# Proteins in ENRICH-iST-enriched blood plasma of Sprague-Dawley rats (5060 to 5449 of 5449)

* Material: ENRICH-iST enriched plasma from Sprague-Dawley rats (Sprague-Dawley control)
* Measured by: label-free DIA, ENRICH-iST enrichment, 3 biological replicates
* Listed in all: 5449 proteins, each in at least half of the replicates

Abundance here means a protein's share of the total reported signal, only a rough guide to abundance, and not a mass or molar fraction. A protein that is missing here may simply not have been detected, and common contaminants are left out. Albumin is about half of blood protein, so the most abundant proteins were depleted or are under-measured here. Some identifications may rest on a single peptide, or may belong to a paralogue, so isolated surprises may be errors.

gene name	description	share (ppm)
Mia	Melanoma-derived growth regulatory protein	1.4
Kctd1	BTB/POZ domain-containing protein KCTD1	1.4
Ndrg1	Protein NDRG1	1.4
Pisd	Phosphatidylserine decarboxylase proenzyme, mitochondrial	1.4
Gimap1	GTPase, IMAP family member 1	1.4
Bloc1s5	Biogenesis of lysosome-related organelles complex 1 subunit 5	1.4
Strada	STE20-related kinase adapter protein alpha	1.4
Itpka	Inositol-trisphosphate 3-kinase A	1.4
Cdk19	Cyclin-dependent kinase 19	1.4
Nrp1	Neuropilin-1	1.4
Axin1	Axin-1	1.4
Pck1	Phosphoenolpyruvate carboxykinase, cytosolic [GTP]	1.4
Hip1r	Huntingtin interacting protein 1 related	1.4
Rbm17	Splicing factor 45	1.4
Ubac2	UBA domain containing 2	1.4
Sertad2	SERTA domain containing 2	1.4
ENSRNOG00000067056	Ig-like domain-containing protein	1.4
Pdxk	Pyridoxal kinase	1.4
Cep43	Centrosomal protein 43	1.4
AABR07025010.1	Glyceraldehyde-3-phosphate dehydrogenase, pseudogene 2	1.4
Gsta6	Glutathione S-transferase A6	1.4
Zdhhc17	Palmitoyltransferase ZDHHC17	1.3
Pfn3	Profilin-3	1.3
Mt-co3	Cytochrome c oxidase subunit 3	1.3
Tmem87b	Transmembrane protein 87B	1.3
Deptor	DEP domain containing MTOR-interacting protein	1.3
Unc119b	Malectin	1.3
Tmem120a	Transmembrane protein 120A	1.3
Uba3	NEDD8-activating enzyme E1 catalytic subunit	1.3
ENSRNOG00000063333	Small nuclear ribonucleoprotein G	1.3
Reg4	Regenerating islet-derived protein 4	1.3
Liph	Lipase member H	1.3
Wdr59	WD repeat domain 59	1.3
Gna12	Guanine nucleotide-binding protein subunit alpha-12	1.3
Cyld	Ubiquitin carboxyl-terminal hydrolase CYLD	1.3
Cspg4	Chondroitin sulfate proteoglycan 4	1.3
Nrros	Transforming growth factor beta activator LRRC33	1.3
Exosc4	Exosome component 4	1.3
ENSRNOG00000066636	Peptidyl-prolyl cis-trans isomerase	1.3
Ncor1	Nuclear receptor corepressor 1	1.3
Cdc26	Anaphase-promoting complex subunit CDC26	1.3
Cops6	COP9 signalosome complex subunit 6	1.3
Exosc5	Exosome component 5	1.3
Adamts12	ADAM metallopeptidase with thrombospondin type 1 motif, 12	1.3
Lrp4	Low-density lipoprotein receptor-related protein 4	1.3
Gigyf1	GRB10 interacting GYF protein 1	1.3
Xpnpep3	Xaa-Pro aminopeptidase 3	1.3
Atp11c	Phospholipid-transporting ATPase	1.3
Adgrg1	Adhesion G-protein coupled receptor G1	1.3
Zdhhc6	Palmitoyltransferase	1.3
Sidt2	SID1 transmembrane family member 2	1.3
Sprtn	DNA-dependent metalloprotease SPRTN	1.3
Rmc1	Regulator of MON1-CCZ1	1.3
Bloc1s6	Biogenesis of lysosome-related organelles complex 1 subunit 6	1.3
Ano8	Anoctamin	1.3
Akap1	A-kinase anchor protein 1, mitochondrial	1.3
Sult1b1	Sulfotransferase 1B1	1.3
Ctnna1	Catenin alpha 1	1.3
Isca1	Iron-sulfur cluster assembly 1 homolog, mitochondrial	1.3
Mars2	Methionine--tRNA ligase, mitochondrial	1.3
Ldah	Lipid droplet-associated hydrolase	1.3
Mroh1	Maestro heat-like repeat family member 1	1.3
Dmac2	Distal membrane-arm assembly complex protein 2	1.3
Smoc2	SPARC related modular calcium binding 2	1.3
Ak4	Adenylate kinase 4, mitochondrial	1.3
Zfand6	AN1-type zinc finger protein 6	1.3
Ppp1r8	Protein phosphatase 1, regulatory subunit 8	1.3
Nlrc5	NLR family, CARD domain containing 5	1.3
Suco	SUN domain-containing ossification factor	1.3
Magi3	Membrane-associated guanylate kinase, WW and PDZ domain-containing protein 3	1.3
Tmem175	Endosomal/lysosomal proton channel TMEM175	1.3
Aplp1	Amyloid beta precursor like protein 1	1.3
Rab3c/Rab3b	Ras-related protein Rab-3C	1.2
Aldh5a1	Succinate-semialdehyde dehydrogenase, mitochondrial	1.2
Rbks	Ribokinase	1.2
Mrps7	Small ribosomal subunit protein uS7m	1.2
Nudcd1	NudC domain-containing protein 1	1.2
ENSRNOG00000069536	Profilaggrin	1.2
Vil1	Villin 1	1.2
Tm9sf1	Transmembrane 9 superfamily member 1	1.2
Ier3ip1	Immediate early response 3-interacting protein 1	1.2
Itih5	Inter-alpha-trypsin inhibitor heavy chain 5	1.2
Atp2b3	Plasma membrane calcium-transporting ATPase 3	1.2
Dnase2b	Deoxyribonuclease-2-beta	1.2
Rnaseh2c	Uncharacterized protein	1.2
Alg3	Dol-P-Man:Man(5)GlcNAc(2)-PP-Dol alpha-1,3-mannosyltransferase	1.2
Gmpr2	GMP reductase	1.2
Ap1s2	AP complex subunit sigma	1.2
Dpcd	Protein DPCD	1.2
Xpo7	Exportin 7	1.2
ENSRNOG00000068279	Ig-like domain-containing protein	1.2
Tbc1d22b	TBC1 domain family, member 22B	1.2
Pex13	Peroxisomal membrane protein PEX13	1.2
ENSRNOG00000063918	Ig-like domain-containing protein	1.2
Septin1	Septin-1	1.2
Zfyve27	Protrudin	1.2
Ica1	Islet cell autoantigen 1	1.2
Mitd1	MIT domain-containing protein 1	1.2
Trappc14	Trafficking protein particle complex subunit 14	1.2
Scrg1	Scrapie-responsive protein 1	1.2
Agr3	Anterior gradient 3, protein disulphide isomerase family member	1.2
Erfe	Erythroferrone	1.2
Unc5c	Netrin receptor UNC5C	1.2
ENSRNOG00000068856	Glyceraldehyde 3-phosphate dehydrogenase catalytic domain-containing protein	1.2
Gpt2	alanine transaminase	1.2
Rnft1	Ring finger protein, transmembrane 1	1.2
Gna11	Guanine nucleotide-binding protein subunit alpha-11	1.2
Dennd2d	DENN domain containing 2D	1.2
ENSRNOG00000064657	Ig-like domain-containing protein	1.2
Nfatc3	Nuclear factor of activated T-cells, cytoplasmic 3	1.2
Mrps31	Small ribosomal subunit protein mS31	1.2
Wdr20	WD repeat domain 20	1.2
Dmgdh	Dimethylglycine dehydrogenase, mitochondrial	1.2
Ehd2	EH domain-containing protein 2	1.2
Tbl1xr1	TBL1X receptor 1	1.1
Spryd4	SPRY domain-containing protein 4	1.1
Max	Protein max	1.1
Tppp	Tubulin polymerization-promoting protein	1.1
Gphn	Gephyrin	1.1
Ube2e2	Ubiquitin-conjugating enzyme E2E 2	1.1
Rgcc	Regulator of cell cycle RGCC	1.1
Stard10	StAR-related lipid transfer domain containing 10	1.1
Tatdn3	TatD DNase domain containing 3	1.1
Hyal3	Hyaluronidase-3	1.1
Svip	Small VCP/p97-interacting protein	1.1
Snrpf	Sm protein F	1.1
Kank3	KN motif and ankyrin repeat domains 3	1.1
Sae1	SUMO-activating enzyme subunit 1	1.1
Lyg2	Lysozyme g-like protein	1.1
Ercc6l	ERCC excision repair 6 like, spindle assembly checkpoint helicase	1.1
Plat	Tissue-type plasminogen activator	1.1
Cnksr3	Connector enhancer of kinase suppressor of ras 3	1.1
Slc35e1	Solute carrier family 35 member E1	1.1
Arsl	Arylsulfatase E	1.1
Smc5	Structural maintenance of chromosomes protein 5	1.1
Evi5l	Ecotropic viral integration site 5-like	1.1
Q642A4	UPF0598 protein C8orf82 homolog	1.1
Mrpl22	Large ribosomal subunit protein uL22m	1.1
Enah	ENAH, actin regulator	1.1
Gfm2	Ribosome-releasing factor 2, mitochondrial	1.1
Snrpd2	Small nuclear ribonucleoprotein Sm D2	1.1
Fcgr1a	Fc fragment of IgG receptor Ia	1.1
Chic2	Cysteine-rich hydrophobic domain 2	1.1
Slirp	SRA stem-loop interacting RNA binding protein	1.1
Ap4e1	AP-4 complex subunit epsilon	1.1
AABR07013086.1	Glyceraldehyde 3-phosphate dehydrogenase catalytic domain-containing protein	1.1
Wdsub1	WD repeat, SAM and U-box domain-containing protein 1	1.1
Nob1	RNA-binding protein NOB1	1.1
Sema7a	Semaphorin 7A (John Milton Hagen blood group)	1.1
Atxn1l	Alanine and glycine-rich protein-like	1.1
Rrm1	Ribonucleoside-diphosphate reductase	1.1
Alkbh6	AlkB homolog 6	1.1
Dhx30	ATP-dependent RNA helicase DHX30	1.1
Pusl1	tRNA pseudouridine synthase	1.1
Ppm1e	Protein phosphatase 1E	1.1
Gdpgp1	GDP-D-glucose phosphorylase 1	1.1
Thumpd3	THUMP domain containing 3	1.1
ENSRNOG00000064129	EF-hand domain-containing protein	1.1
Stfa2l3	Stefin-3-like	1.1
N4bp3	Nedd4 binding protein 3	1.1
Ddx20	RNA helicase	1.1
Pdk2	[Pyruvate dehydrogenase (acetyl-transferring)] kinase isozyme 2, mitochondrial	1.1
Mrpl58	Mitochondrial ribosomal protein L58	1.1
Plxdc1	Plexin domain containing 1	1.1
Arel1	Apoptosis resistant E3 ubiquitin protein ligase 1	1.1
B4galt3	Beta-1,4-galactosyltransferase 3	1.1
Ptprm	protein-tyrosine-phosphatase	1.1
Coq8b	Atypical kinase COQ8B, mitochondrial	1
Galnt12	Polypeptide N-acetylgalactosaminyltransferase	1
Dvl3	Dishevelled segment polarity protein 3	1
Ralgapb	Ral GTPase-activating protein subunit beta	1
Alg11	GDP-Man:Man(3)GlcNAc(2)-PP-Dol alpha-1,2-mannosyltransferase	1
Pik3c2a	Phosphatidylinositol-4-phosphate 3-kinase, catalytic subunit type 2 alpha	1
Lyrm1	LYR motif-containing protein 1	1
Dsg3	Desmoglein 3	1
Acbd5	Acyl-CoA-binding domain-containing protein 5	1
Ankrd49	Ankrd49 protein	1
Nfat5	Nuclear factor of activated T-cells 5	1
Nle1	Notchless protein homolog 1	1
Mpv17	Mitochondrial inner membrane protein Mpv17	1
Adgrl3	Adhesion G protein-coupled receptor L3	1
Mettl18	Histidine protein methyltransferase 1 homolog	1
Cdh6	Cadherin-6	1
Elane	Elastase, neutrophil expressed	1
Tbc1d24	TBC1 domain family member 24	1
Tars3	threonine--tRNA ligase	1
Tmem161a	Transmembrane protein 161A	1
Dlg3	Disks large homolog 3	1
Wipf2	WAS/WASL interacting protein family, member 2	1
Krtcap2	Dolichyl-diphosphooligosaccharide--protein glycosyltransferase subunit KCP2	1
Spink5	Serine peptidase inhibitor, Kazal type 5	1
Mbnl1	Muscleblind-like splicing regulator 1	1
Tbk1	TANK-binding kinase 1	1
Mrpl1	Mitochondrial ribosomal protein L1	1
Mlycd	Malonyl-CoA decarboxylase, mitochondrial	0.99
Suox	Sulfite oxidase, mitochondrial	0.99
Hfe	Hereditary hemochromatosis protein homolog	0.99
Micos10	MICOS complex subunit Mic10	0.99
Gnpda1	Glucosamine-6-phosphate isomerase	0.99
Slc45a4	Solute carrier family 45, member 4	0.99
Herc2	HECT-type E3 ubiquitin transferase	0.99
Ces2c	Acylcarnitine hydrolase	0.98
Rpl36	Large ribosomal subunit protein eL36	0.98
Pheta2	Sesquipedalian	0.98
Clcn6	Chloride channel protein	0.97
Ehbp1	EH domain binding protein 1	0.97
Hid1	HID1 domain containing	0.96
Ncald	Neurocalcin-delta	0.96
Parl	Presenilin-associated rhomboid-like protein, mitochondrial	0.96
St14	Suppressor of tumorigenicity 14 protein homolog	0.96
Pigbos1	Protein PIGBOS1	0.95
Zdhhc15	Palmitoyltransferase ZDHHC15	0.95
Echdc3	Enoyl-CoA hydratase domain-containing protein 3, mitochondrial	0.94
Pdgfrl	Platelet-derived growth factor receptor-like protein	0.94
Mcat	Malonyl-CoA-acyl carrier protein transacylase	0.94
Fam222b	Family with sequence similarity 222, member B	0.94
RT1-CE16	RT1 class I, locus CE16	0.94
Plin3	TIR domain-containing adapter molecule 1	0.94
Heph	Hephaestin	0.93
Scg5	Neuroendocrine protein 7B2	0.93
Fam78a	Family with sequence similarity 78, member A	0.92
Nipa1	NIPA magnesium transporter 1	0.92
Cebpzos	CEBPZ opposite strand	0.91
Gkn1	Foveolin	0.91
Rhbdl3	Rhomboid-related protein 3	0.91
Scaf4	SR-related and CTD-associated factor 4	0.91
Mob3a	MOB kinase activator 3A	0.91
Tprkb	EKC/KEOPS complex subunit Tprkb	0.91
Tmed8	Transmembrane p24 trafficking protein family member 8	0.9
Cep85	Centrosomal protein 85	0.9
St6galnac2	ST6 (Alpha-N-acetyl-neuraminyl-2,3-beta-galactosyl-1, 3)-N-acetylgalactosaminide alpha-2,6-sialyltransferase 2	0.9
Nxpe3	Neurexophilin and PC-esterase domain family, member 3	0.9
Srsf4	Serine and arginine rich splicing factor 4	0.9
Peds1	Plasmanylethanolamine desaturase 1	0.89
Cpe	Carboxypeptidase E	0.89
Usp25	ubiquitinyl hydrolase 1	0.89
Prmt2	Protein arginine methyltransferase 2	0.89
Parp16	Protein mono-ADP-ribosyltransferase PARP16	0.89
Gpx6	Glutathione peroxidase 6	0.88
Dtymk	dTMP kinase	0.88
Rabl2	RAB, member of RAS oncogene family like 2	0.88
Gcg	Pro-glucagon	0.87
Plb1	Phospholipase B1, membrane-associated	0.87
Slc24a5	Solute carrier family 24 member 5	0.87
Ppp1r3g	Protein phosphatase 1, regulatory subunit 3G	0.86
Vamp4	Vesicle-associated membrane protein 4	0.86
Gimap8	GTPase IMAP family member 8	0.86
Htr2a	5-hydroxytryptamine receptor 2A	0.86
Maged1	Melanoma-associated antigen D1	0.85
Mcpt8	Mast cell protease 8	0.85
Tubgcp3	Gamma-tubulin complex component	0.84
Lyrm2	LYR motif-containing protein 2	0.84
Lmbrd2	LMBR1 domain containing 2	0.84
Srp14	Signal recognition particle 14 kDa protein	0.83
Abcb8	Mitochondrial potassium channel ATP-binding subunit	0.83
Armc8	Armadillo repeat-containing protein 8	0.83
Chchd4	Mitochondrial intermembrane space import and assembly protein 40	0.82
Pde4dip	Myomegalin	0.82
Frmd4a	FERM domain containing 4A	0.82
Mfsd1	Major facilitator superfamily domain containing 1	0.82
Cnbp	CCHC-type zinc finger nucleic acid binding protein	0.82
Rc3h2	RING-type E3 ubiquitin transferase	0.82
Ap4s1	AP complex subunit sigma	0.81
Dnajb9	DnaJ homolog subfamily B member 9	0.81
Abhd5	1-acylglycerol-3-phosphate O-acyltransferase ABHD5	0.81
Aar2	Protein AAR2 homolog	0.8
ENSRNOG00000068059	Ig-like domain-containing protein	0.79
Acbd6	Acyl-CoA-binding domain-containing protein 6	0.79
Pglyrp1	Peptidoglycan recognition protein 1	0.79
Ip6k1	Inositol hexakisphosphate kinase 1	0.79
Phax	Phosphorylated adapter RNA export protein	0.78
Col9a2	Collagen type IX alpha 2 chain	0.78
Pbsn	Probasin	0.78
Q4QQT5	Probable isocitrate dehydrogenase [NAD] gamma 2, mitochondrial	0.78
C5h1orf50	Similar to chromosome 1 open reading frame 50	0.77
Cep192	Centrosomal protein 192	0.77
Plcd1	1-phosphatidylinositol 4,5-bisphosphate phosphodiesterase delta-1	0.76
Fdx2	Ferredoxin 2	0.76
LOC100360573	40S ribosomal protein S12	0.76
Tmem132c	Transmembrane protein 132C	0.76
Mrpl27	Mitochondrial ribosomal protein L27	0.76
Col22a1	Collagen type XXII alpha 1 chain	0.75
Serac1	Serine active site containing 1	0.75
Ppcs	Phosphopantothenoylcysteine synthetase	0.75
Ogfr	Opioid growth factor receptor	0.75
Mettl25b	Methyltransferase-like protein 25B	0.75
Tppp3	Tubulin polymerization-promoting protein family member 3	0.75
Dtd1	D-aminoacyl-tRNA deacylase	0.74
Scly	Selenocysteine lyase	0.74
Actmap	Actin maturation protease	0.74
Fads1	Acyl-CoA (8-3)-desaturase	0.73
S100g	Protein S100-G	0.73
Smim12	Small integral membrane protein 12	0.73
Mrpl47	Mitochondrial ribosomal protein L47	0.73
Mrpl19	Mitochondrial ribosomal protein L19	0.73
Rims3	Regulating synaptic membrane exocytosis protein 3	0.72
Emcn	Endomucin	0.72
Leng9	Leukocyte receptor cluster member 9	0.72
Sfrp4	Secreted frizzled-related protein 4	0.72
Galnt6	Polypeptide N-acetylgalactosaminyltransferase	0.72
Col6a6	Collagen type VI alpha 6 chain	0.72
Rps15	Small ribosomal subunit protein uS19	0.71
Ly75	Lymphocyte antigen 75	0.71
Sin3b	SIN3 transcription regulator family member B	0.71
Ugcg	Ceramide glucosyltransferase	0.71
Golm2	Golgi membrane protein 2	0.71
Carmil1	Capping protein regulator and myosin 1 linker 1	0.7
Pabpn1	Poly(A) binding protein, nuclear 1	0.7
Mtfp1	Mitochondrial fission process protein 1	0.7
Nfkb1	Nuclear factor NF-kappa-B p105 subunit	0.7
LOC690035	Similar to Protein KIAA0586	0.7
Ifih1	RNA helicase	0.69
Mrpl9	Large ribosomal subunit protein bL9m	0.69
Rubcn	Rubicon autophagy regulator	0.69
Hspa12b	Heat shock protein family A (Hsp70) member 12B	0.69
Dohh	Deoxyhypusine hydroxylase	0.69
Plod2	Procollagen-lysine,2-oxoglutarate 5-dioxygenase 2	0.69
Slco4a1	Solute carrier organic anion transporter family member 4A1	0.69
Rpl10	Large ribosomal subunit protein uL16	0.68
Ctps2	CTP synthase 2	0.68
Spg7	Mitochondrial inner membrane m-AAA protease component paraplegin	0.67
Alg6	Dolichyl pyrophosphate Man9GlcNAc2 alpha-1,3-glucosyltransferase	0.67
Plscr4	Phospholipid scramblase	0.67
Armt1	Damage-control phosphatase ARMT1	0.67
Usp45	Ubiquitin carboxyl-terminal hydrolase	0.67
Snx7	Sorting nexin 7	0.66
Immp2l	Inner mitochondrial membrane peptidase subunit 2	0.65
Arhgap5	Rho GTPase activating protein 5	0.64
Tarbp1	TAR (HIV-1) RNA binding protein 1	0.64
Chst15	Carbohydrate sulfotransferase 15	0.63
Lipt1	Lipoyltransferase 1	0.63
O55006	Protein RoBo-1	0.62
Ube3a	Ubiquitin-protein ligase E3A	0.62
Slc26a6	Solute carrier family 26 member 6	0.62
Edn2	Endothelin-2	0.62
Psmg3	Proteasome assembly chaperone 3	0.62
Zdhhc2	Palmitoyltransferase ZDHHC2	0.61
Dock10	Dedicator of cytokinesis 10	0.61
Ube4b	Ubiquitin conjugation factor E4	0.61
Elp4	Elongator complex protein 4	0.61
Il4r	Interleukin-4 receptor subunit alpha	0.6
Jarid2	Jumonji and AT-rich interaction domain containing 2	0.6
Rbm22	Pre-mRNA-splicing factor RBM22	0.6
Fam241a	Family with sequence similarity 241 member A	0.6
Slc38a2	Sodium-coupled neutral amino acid symporter 2	0.58
Zfr	Zinc finger RNA-binding protein	0.58
Pth	Parathyroid hormone	0.58
Anxa5	Annexin A5	0.57
Trim24	RING-type E3 ubiquitin transferase	0.57
Ranbp9	RAN binding protein 9	0.57
Chml	Rab proteins geranylgeranyltransferase component A	0.56
Sbf2	SET binding factor 2	0.56
Ilf2	Interleukin enhancer-binding factor 2	0.56
Crls1	Cardiolipin synthase (CMP-forming)	0.56
Ctu2	Cytoplasmic tRNA 2-thiolation protein 2	0.56
Rimoc1	Similar to expressed sequence AW549877	0.56
Rft1	Protein RFT1 homolog	0.55
Ap3s2	Adaptor related protein complex 3 subunit sigma 2	0.55
Cdk5rap2	CDK5 regulatory subunit-associated protein 2	0.54
Camk1d	Calcium/calmodulin-dependent protein kinase ID	0.54
Gramd4	GRAM domain containing 4	0.54
Dicer1	Endoribonuclease Dicer	0.53
Wwp1	HECT-type E3 ubiquitin transferase	0.53
Slc4a2	Anion exchange protein 2	0.53
Prkab2	5'-AMP-activated protein kinase subunit beta-2	0.52
Tekt5	Tektin-5	0.52
Sec22a	Vesicle-trafficking protein SEC22a	0.52
Mgst2	Microsomal glutathione S-transferase 2	0.52
Snupn	Snurportin-1	0.51
Wnk2	non-specific serine/threonine protein kinase	0.5
Oxld1	Oxidoreductase-like domain containing 1	0.47
Serinc3	Serine incorporator 3	0.47
C10h5orf15	Similar to HTGN29 protein	0.47
Rnasel	Ribonuclease L	0.46
R3hcc1	R3H domain and coiled-coil containing 1	0.46
Ilf3	Interleukin enhancer-binding factor 3	0.46
Gpn1	GPN-loop GTPase	0.43
Wdr53	WD repeat domain 53	0.42
Ncoa2	Nuclear receptor coactivator 2	0.42
Tmlhe	Trimethyllysine dioxygenase, mitochondrial	0.4
Pgap2	Acyltransferase PGAP2	0.38
Ccndbp1	Cyclin-D1-binding protein 1	0.37
Tmem132e	Transmembrane protein 132E	0.37
Cntrob	Centrobin, centriole duplication and spindle assembly protein	0.35
Naf1	H/ACA ribonucleoprotein complex non-core subunit NAF1	0.35
Pcnt	Pericentrin	0.34
Mrpl46	Large ribosomal subunit protein mL46	0.33
Lpxn	Leupaxin	0.33
Rps24	Small ribosomal subunit protein eS24	0.32
Pcbd1	Pterin-4-alpha-carbinolamine dehydratase	0.29